# znf-593 (Zinc finger protein 593 homolog) in Caenorhabditis elegans

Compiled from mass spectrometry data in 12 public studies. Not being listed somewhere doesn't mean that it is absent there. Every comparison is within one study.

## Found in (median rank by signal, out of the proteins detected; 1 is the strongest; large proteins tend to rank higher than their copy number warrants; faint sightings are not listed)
* gonad [no. 1200 of 2500 (1 study)]
* whole body [no. 2400 of 5200 (6 studies, 1600 to 3000)]
* whole organism [no. 2400 of 4800 (2 studies, 1700 to 3000)]
* L4 larva [no. 2900 of 6000 (1 study)]
* whole animal [no. 3100 of 6000 (1 study)]

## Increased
* day 15 vs day 1 of adulthood, wild type [whole adult C. elegans worms]: 1.8x (n=4)
* ncl-1 RNAi vs control RNAi at adult day 6 [whole adult Caenorhabditis elegans worms fed E. coli HT115]: 1.8x (n=5)
* ncl-1 RNAi vs control RNAi at adult day 12 [whole adult Caenorhabditis elegans worms fed E. coli HT115]: 1.7x (n=5)
* 15 °C vs 20 °C, both vehicle control (HCl) [whole adult wild-type Caenorhabditis elegans worms]: 2.8x (n=4)

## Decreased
* day 6 vs day 0, wild type [insoluble protein aggregates from Caenorhabditis elegans]: quantified only in wt D0 (n=3)
* ufd-3 mutant vs wild type [whole Caenorhabditis elegans worms]: 2x (n=3)
* adult day 12 vs adult day 2, both control RNAi [whole adult Caenorhabditis elegans worms fed E. coli HT115]: 3.1x (n=5)
* cisplatin (300 ug/ml, 6 h) vs untreated, in sek-1 mutants [1-day-old adult Caenorhabditis elegans sek-1 mutant worms]: 1.6x (n=4)

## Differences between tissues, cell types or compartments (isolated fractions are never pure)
* gonad vs intestine, tissue pooled from five worms [Caenorhabditis elegans]: 3.7x higher (n=4)